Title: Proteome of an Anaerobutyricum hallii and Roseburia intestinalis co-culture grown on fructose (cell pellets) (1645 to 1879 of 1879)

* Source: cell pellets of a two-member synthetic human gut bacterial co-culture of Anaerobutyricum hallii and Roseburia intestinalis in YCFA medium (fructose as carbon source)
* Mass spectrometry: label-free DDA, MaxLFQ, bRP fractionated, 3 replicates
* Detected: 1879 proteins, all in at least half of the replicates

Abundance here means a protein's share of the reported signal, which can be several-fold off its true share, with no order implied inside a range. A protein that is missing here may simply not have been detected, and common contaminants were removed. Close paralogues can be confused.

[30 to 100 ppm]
gene or accession,description,organism
CS1D02G101600.1,,
WP_005335695.1,hypothetical protein,
WP_005347646.1,acetolactate synthase small subunit,
WP_006855231.1,RNase adapter RapZ,Roseburia intestinalis
WP_006855397.1,hypothetical protein,Roseburia intestinalis
WP_006855807.1,fibronectin type III domain-containing protein,Roseburia intestinalis
WP_006855894.1,asparagine synthase (glutamine-hydrolyzing),Roseburia intestinalis
WP_006856051.1,transcription repressor NadR,Roseburia intestinalis
WP_006856157.1,HAMP domain-containing protein,Roseburia intestinalis
WP_006856197.1,diacylglycerol kinase family lipid kinase,Roseburia intestinalis
WP_006856231.1,hypothetical protein,Roseburia intestinalis
WP_006856287.1,shikimate kinase,Roseburia intestinalis
WP_006856481.1,purine permease,Roseburia intestinalis
WP_006856579.1,DNA polymerase III subunit,Roseburia intestinalis
WP_006856610.1,EAL domain-containing response regulator,
WP_006856633.1,DHH family phosphoesterase,Roseburia intestinalis
WP_006856839.1,cupin domain-containing protein,Roseburia intestinalis
WP_006857307.1,cation transporter,Roseburia intestinalis
WP_006857358.1,imidazole glycerol phosphate synthase subunit HisH,Roseburia intestinalis
WP_006857386.1,N-acetylglucosamine-6-phosphate deacetylase,Roseburia intestinalis
WP_006857542.1,DUF4393 domain-containing protein,Roseburia intestinalis
WP_006857654.1,arginine repressor,Roseburia intestinalis
WP_006857742.1,tRNA uridine-5-carboxymethylaminomethyl(34) synthesis GTPase MnmE,Roseburia intestinalis
WP_006857948.1,putative manganese-dependent inorganic diphosphatase,Roseburia intestinalis
WP_006858137.1,DegV family protein,Roseburia intestinalis
WP_006858233.1,diguanylate cyclase,Roseburia intestinalis
WP_006858344.1,glycoside hydrolase family 43 protein,Roseburia intestinalis
WP_006858559.1,hypothetical protein,Roseburia intestinalis
WP_006858757.1,LysR family transcriptional regulator,Roseburia intestinalis
WP_006858759.1,3-isopropylmalate dehydratase small subunit,Roseburia intestinalis
WP_006858930.1,PHP domain-containing protein,Roseburia intestinalis
WP_006859002.1,23S rRNA (uracil(1939)-C(5))-methyltransferase RlmD,Roseburia intestinalis
WP_006859372.1,ATP-binding protein,Roseburia intestinalis
WP_021906982.1,undecaprenyldiphospho-muramoylpentapeptide beta-N-acetylglucosaminyltransferase,
WP_021907416.1,DeoR/GlpR transcriptional regulator,
WP_021908166.1,dCMP deaminase family protein,
WP_044998801.1,MMPL family transporter,Roseburia intestinalis
WP_044999411.1,DNA mismatch repair protein MutS,Roseburia intestinalis
WP_044999456.1,chromosome segregation protein SMC,Roseburia intestinalis
WP_044999498.1,Asp-tRNA(Asn)/Glu-tRNA(Gln) amidotransferase subunit GatA,Roseburia intestinalis
WP_044999537.1,ribosome biogenesis GTPase YlqF,Roseburia intestinalis
WP_096239056.1,iron-containing alcohol dehydrogenase,Anaerobutyricum hallii
WP_096239060.1,UDP-N-acetylmuramate dehydrogenase,Anaerobutyricum hallii
WP_096239071.1,hypothetical protein,Anaerobutyricum hallii
WP_096239073.1,flavin reductase family protein,Anaerobutyricum hallii
WP_096239389.1,type I glutamate--ammonia ligase,Anaerobutyricum hallii
WP_096239497.1,Hsp33 family molecular chaperone HslO,
WP_096240316.1,,Anaerobutyricum hallii
WP_096240430.1,bifunctional ornithine acetyltransferase/N-acetylglutamate synthase,
WP_096240719.1,orotate phosphoribosyltransferase,Anaerobutyricum hallii
WP_096241182.1,threonine--tRNA ligase,
WP_096241279.1,cytidylate kinase-like family protein,
WP_096241325.1,L-lactate dehydrogenase,Anaerobutyricum hallii
WP_096241330.1,phenylacetate--CoA ligase family protein,
WP_096241428.1,GntR family transcriptional regulator,Anaerobutyricum hallii
WP_096241551.1,glycogen synthase,
WP_096241605.1,N-acetylmannosamine-6-phosphate 2-epimerase,Anaerobutyricum hallii
WP_096241679.1,TAXI family TRAP transporter solute-binding subunit,Anaerobutyricum hallii
WP_123864847.1,hypothetical protein,
WP_134523086.1,hypothetical protein,Roseburia intestinalis
WP_134523330.1,AAA family ATPase,Roseburia intestinalis
WP_134523358.1,hypothetical protein,Roseburia intestinalis
WP_134523525.1,peptidoglycan editing factor PgeF,Roseburia intestinalis

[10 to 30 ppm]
gene or accession,protein name,matched species
CS1A02G066100.1,,
CS1B02G249000.1,,
CS4A02G293000.1,,
CS4D02G018500.1,,
CS4D02G206100.1,,
CS5A02G003300.1.cds1,,
CS7D02G032000.1.cds1,,
WP_002569239.1,hypothetical protein,Terrabacteria group
WP_006855398.1,bifunctional metallophosphatase/5'-nucleotidase,Roseburia intestinalis
WP_006855445.1,iron-containing alcohol dehydrogenase family protein,Roseburia intestinalis
WP_006855599.1,SGNH/GDSL hydrolase family protein,Roseburia intestinalis
WP_006855605.1,carbohydrate ABC transporter permease,
WP_006855667.1,hypothetical protein,Roseburia intestinalis
WP_006855732.1,hypothetical protein,Roseburia intestinalis
WP_006855749.1,DUF1919 domain-containing protein,Roseburia intestinalis
WP_006855871.1,replication-associated recombination protein A,Roseburia intestinalis
WP_006855903.1,glucosyl transferase II,Roseburia intestinalis
WP_006855919.1,CYTH domain-containing protein,Roseburia intestinalis
WP_006855920.1,SAM-dependent methyltransferase,Roseburia intestinalis
WP_006855944.1,methyl-accepting chemotaxis protein,Roseburia intestinalis
WP_006855962.1,tRNA (N6-isopentenyl adenosine(37)-C2)-methylthiotransferase MiaB,Roseburia intestinalis
WP_006856042.1,hypothetical protein,Roseburia intestinalis
WP_006856081.1,radical SAM protein,Roseburia intestinalis
WP_006856115.1,NAD(P)-dependent oxidoreductase,Roseburia intestinalis
WP_006856130.1,penicillin-binding protein 2,Roseburia intestinalis
WP_006856199.1,LacI family transcriptional regulator,Roseburia intestinalis
WP_006856255.1,glycoside hydrolase family 2 protein,Roseburia intestinalis
WP_006856296.1,HAMP domain-containing histidine kinase,Roseburia intestinalis
WP_006856392.1,metallophosphoesterase,Roseburia intestinalis
WP_006856442.1,radical SAM protein,Roseburia intestinalis
WP_006856457.1,IS5-like element ISRin1 family transposase,Roseburia intestinalis
WP_006856472.1,esterase,Roseburia intestinalis
WP_006856680.1,glycosyltransferase family 4 protein,Roseburia intestinalis
WP_006856946.1,helicase-exonuclease AddAB subunit AddA,Roseburia intestinalis
WP_006856975.1,HlyC/CorC family transporter,Roseburia intestinalis
WP_006856977.1,phosphoribosylformimino-5-aminoimidazole carboxamide ribotide isomerase,Roseburia intestinalis
WP_006856982.1,3-phosphoshikimate 1-carboxyvinyltransferase,Roseburia intestinalis
WP_006857092.1,aquaporin family protein,
WP_006857115.1,glycerol-3-phosphate responsive antiterminator,Roseburia intestinalis
WP_006857122.1,DEAD/DEAH box helicase family protein,Roseburia intestinalis
WP_006857200.1,signal peptidase I,Roseburia intestinalis
WP_006857202.1,DegV family EDD domain-containing protein,Roseburia intestinalis
WP_006857218.1,xanthine dehydrogenase accessory factor,Roseburia intestinalis
WP_006857223.1,"L-serine ammonia-lyase, iron-sulfur-dependent, subunit alpha",Roseburia intestinalis
WP_006857366.1,flagellar export chaperone FliS,
WP_006857436.1,M28 family peptidase,Roseburia intestinalis
WP_006857516.1,hypothetical protein,Roseburia intestinalis
WP_006857656.1,GGDEF domain-containing protein,Roseburia intestinalis
WP_006857713.1,hypothetical protein,Roseburia intestinalis
WP_006857766.1,beta-glucosidase,Roseburia intestinalis
WP_006857772.1,ATP synthase F1 subunit gamma,Roseburia intestinalis
WP_006857775.1,F0F1 ATP synthase subunit B,Roseburia intestinalis
WP_006857869.1,Trk system potassium transporter TrkA,Roseburia intestinalis
WP_006857919.1,aminodeoxychorismate lyase,Roseburia intestinalis
WP_006857940.1,GNAT family N-acetyltransferase,Roseburia intestinalis
WP_006857951.1,HPr family phosphocarrier protein,Roseburia intestinalis
WP_006858111.1,LysR family transcriptional regulator,Roseburia intestinalis
WP_006858142.1,GTP pyrophosphokinase family protein,Roseburia intestinalis
WP_006858144.1,diguanylate cyclase,Roseburia intestinalis
WP_006858145.1,FadR family transcriptional regulator,Roseburia intestinalis
WP_006858265.1,DUF4981 domain-containing protein,Roseburia intestinalis
WP_006858324.1,rod shape-determining protein MreC,Roseburia intestinalis
WP_006858425.1,amidohydrolase,Roseburia intestinalis
WP_006858500.1,capsular polysaccharide phosphotransferase,Roseburia intestinalis
WP_006858525.1,hydrogenase nickel incorporation protein HypB,Roseburia intestinalis
WP_006858602.1,hypothetical protein,Roseburia intestinalis
WP_006858762.1,extracellular solute-binding protein,Roseburia intestinalis
WP_006858884.1,response regulator,Roseburia intestinalis
WP_006858954.1,hypothetical protein,Roseburia intestinalis
WP_006859000.1,caspase family protein,
WP_006859082.1,DNA topoisomerase 4 subunit A,Roseburia intestinalis
WP_006859099.1,flagellar hook-length control protein FliK,Roseburia intestinalis
WP_006859257.1,ribosome small subunit-dependent GTPase A,Roseburia intestinalis
WP_006859353.1,prephenate dehydrogenase,Roseburia intestinalis
WP_006859382.1,DUF1016 domain-containing protein,Roseburia intestinalis
WP_006859574.1,hypothetical protein,
WP_006859630.1,hypothetical protein,Roseburia intestinalis
WP_015521234.1,beta-galactosidase,Roseburia intestinalis
WP_015521716.1,alpha-L-arabinofuranosidase,Roseburia intestinalis
WP_015522507.1,"L-serine ammonia-lyase, iron-sulfur-dependent, subunit beta",Roseburia intestinalis
WP_015559645.1,ATP-binding protein,Roseburia intestinalis
WP_015560097.1,ClbS/DfsB family four-helix bundle protein,Roseburia intestinalis
WP_015560179.1,HPr family phosphocarrier protein,
WP_015560583.1,Asp23/Gls24 family envelope stress response protein,
WP_021906208.1,ferrous iron transport protein A,Anaerobutyricum hallii
WP_021906400.1,molybdopterin-binding protein,
WP_021906729.1,response regulator transcription factor,
WP_021906905.1,GTP pyrophosphokinase family protein,
WP_021907068.1,ethanolamine utilization protein EutJ,
WP_021907161.1,PTS mannose/fructose/sorbose transporter subunit IIC,Anaerobutyricum hallii
WP_021907212.1,thymidylate synthase,
WP_021907350.1,Asp23/Gls24 family envelope stress response protein,
WP_021907469.1,DUF2344 domain-containing protein,
WP_021907574.1,metal-dependent transcriptional regulator,
WP_021907578.1,arginine repressor,
WP_021907658.1,"dTDP-4-amino-4,6-dideoxygalactose transaminase",
WP_021907809.1,F0F1 ATP synthase subunit B,
WP_021907927.1,transcriptional repressor NrdR,
WP_021908181.1,trpR family protein YerC/YecD,
WP_022112312.1,MinD/ParA family protein,Roseburia intestinalis
WP_044998470.1,L-lactate dehydrogenase,
WP_044998786.1,DUF87 domain-containing protein,Roseburia intestinalis
WP_044998799.1,diguanylate cyclase,Roseburia intestinalis
WP_044998813.1,mannonate dehydratase,Roseburia intestinalis
WP_044998931.1,glycerate kinase,Roseburia intestinalis
WP_044999015.1,EF2563 family selenium-dependent molybdenum hydroxylase system protein,Roseburia intestinalis
WP_044999515.1,hypothetical protein,Roseburia intestinalis
WP_049938232.1,peptidoglycan DD-metalloendopeptidase family protein,Roseburia intestinalis
WP_055194382.1,ABC transporter ATP-binding protein,Roseburia intestinalis
WP_096238964.1,MBL fold metallo-hydrolase,Anaerobutyricum hallii
WP_096238983.1,sirohydrochlorin cobaltochelatase,
WP_096239014.1,methylenetetrahydrofolate reductase,Anaerobutyricum hallii
WP_096239085.1,LacI family transcriptional regulator,Anaerobutyricum hallii
WP_096239095.1,hypothetical protein,Anaerobutyricum hallii
WP_096239113.1,"1,4-alpha-glucan branching protein GlgB",Anaerobutyricum hallii
WP_096239176.1,AAA family ATPase,Anaerobutyricum hallii
WP_096239192.1,"L-serine ammonia-lyase, iron-sulfur-dependent, subunit beta",Anaerobutyricum hallii
WP_096239193.1,"L-serine ammonia-lyase, iron-sulfur-dependent, subunit alpha",Anaerobutyricum hallii
WP_096239212.1,L(+)-tartrate dehydratase subunit beta,Anaerobutyricum hallii
WP_096239259.1,AAA family ATPase,Anaerobutyricum hallii
WP_096239280.1,guanylate kinase,Anaerobutyricum hallii
WP_096239285.1,23S rRNA (adenine(2503)-C(2))-methyltransferase RlmN,Anaerobutyricum hallii
WP_096239300.1,serine/threonine transporter SstT,Anaerobutyricum hallii
WP_096239366.1,transcription termination factor Rho,
WP_096239395.1,heavy metal translocating P-type ATPase,Anaerobutyricum hallii
WP_096239436.1,ABC-F type ribosomal protection protein,Anaerobutyricum hallii
WP_096239471.1,TrkA family potassium uptake protein,
WP_096239491.1,1-deoxy-D-xylulose-5-phosphate reductoisomerase,Anaerobutyricum hallii
WP_096239536.1,tryptophan synthase subunit beta,
WP_096239570.1,thioether cross-link-forming SCIFF peptide maturase,Anaerobutyricum hallii
WP_096239585.1,acyl--CoA ligase,
WP_096239592.1,ATP phosphoribosyltransferase regulatory subunit,Anaerobutyricum hallii
WP_096239624.1,flavodoxin family protein,
WP_096239781.1,signal recognition particle-docking protein FtsY,
WP_096239845.1,NUDIX hydrolase,Anaerobutyricum hallii
WP_096239870.1,peptidase M16,Anaerobutyricum hallii
WP_096239918.1,nickel pincer cofactor biosynthesis protein LarC,Anaerobutyricum hallii
WP_096239987.1,fructose-6-phosphate aldolase,Anaerobutyricum hallii
WP_096240237.1,ATP-dependent Clp protease ATP-binding subunit,
WP_096240275.1,4Fe-4S dicluster domain-containing protein,Anaerobutyricum hallii
WP_096240322.1,TIGR03960 family B12-binding radical SAM protein,Anaerobutyricum hallii
WP_096240404.1,50S ribosomal protein L11 methyltransferase,Anaerobutyricum hallii
WP_096240447.1,amino acid ABC transporter permease,Anaerobutyricum hallii
WP_096240579.1,tRNA 4-thiouridine(8) synthase ThiI,Anaerobutyricum hallii
WP_096240853.1,UDP-glucose--hexose-1-phosphate uridylyltransferase,Anaerobutyricum hallii
WP_096241004.1,excinuclease ABC subunit UvrA,Anaerobutyricum hallii
WP_096241106.1,N-acetylmuramoyl-L-alanine amidase,Anaerobutyricum hallii
WP_096241139.1,ATP synthase F1 subunit gamma,Anaerobutyricum hallii
WP_096241193.1,homoserine dehydrogenase,Anaerobutyricum hallii
WP_096241262.1,endonuclease MutS2,Anaerobutyricum hallii
WP_096241305.1,hypothetical protein,Anaerobutyricum hallii
WP_096241323.1,ATP-binding cassette domain-containing protein,
WP_096241363.1,MazG family protein,
WP_096241374.1,CBS domain-containing protein,
WP_096241391.1,ATP synthase F1 subunit epsilon,Anaerobutyricum hallii
WP_096241396.1,hypothetical protein,Anaerobutyricum hallii
WP_096241406.1,4-alpha-glucanotransferase,Anaerobutyricum hallii
WP_096241451.1,oligoendopeptidase F,Anaerobutyricum hallii
WP_096241677.1,,Anaerobutyricum hallii
WP_118412082.1,"alpha-1,2-fucosyltransferase",Roseburia intestinalis
WP_118412774.1,YihA family ribosome biogenesis GTP-binding protein,Roseburia intestinalis
WP_118599195.1,carbohydrate ABC transporter substrate-binding protein,Roseburia intestinalis
WP_118772510.1,23S rRNA (adenine(2503)-C(2))-methyltransferase RlmN,Roseburia intestinalis
WP_134523037.1,mannitol dehydrogenase family protein,Roseburia intestinalis
WP_134523243.1,1-deoxy-D-xylulose-5-phosphate synthase,Roseburia intestinalis
WP_134523265.1,glycosyl hydrolase family 88,Roseburia intestinalis
WP_134523274.1,ABC-F family ATP-binding cassette domain-containing protein,Roseburia intestinalis
WP_134523332.1,exonuclease SbcCD subunit D,Roseburia intestinalis
WP_134523382.1,diguanylate cyclase,Roseburia intestinalis
WP_134523553.1,family 43 glycosylhydrolase,Roseburia intestinalis

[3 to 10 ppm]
gene or accession,protein
WP_006855978.1,hypothetical protein
WP_006856300.1,hypothetical protein